SAOUHSC_02374 (Peptidase M20 domain-containing protein 2) in Staphylococcus aureus

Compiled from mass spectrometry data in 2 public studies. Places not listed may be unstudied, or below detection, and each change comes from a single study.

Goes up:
• ciprofloxacin-resistant vs ciprofloxacin-sensitive strain, both in TSB medium [ciprofloxacin-resistant Staphylococcus aureus (strain NCTC 8325 background) vs ciprofloxacin-sensitive Staphylococcus aureus (strain NCTC 8325 background)]: 1.5-fold (n=3)

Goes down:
• A549 cell infection environment vs TSB medium [ciprofloxacin-sensitive Staphylococcus aureus (strain NCTC 8325 background)]: 1.9-fold (n=3)
• monensin-resistant mutant 1 vs susceptible parent strain [Staphylococcus aureus USA300 JE2 strains grown in Mueller-Hinton broth]: 1.4-fold (n=2)
• monensin-resistant mutant 2 vs susceptible parent strain [Staphylococcus aureus USA300 JE2 strains grown in Mueller-Hinton broth]: 2.9-fold (n=2)
• monensin-resistant mutant 3 vs susceptible parent strain [Staphylococcus aureus USA300 JE2 strains grown in Mueller-Hinton broth]: 2.2-fold (n=2)
• monensin-resistant mutant 4 vs susceptible parent strain [Staphylococcus aureus USA300 JE2 strains grown in Mueller-Hinton broth]: 3.2-fold (n=2)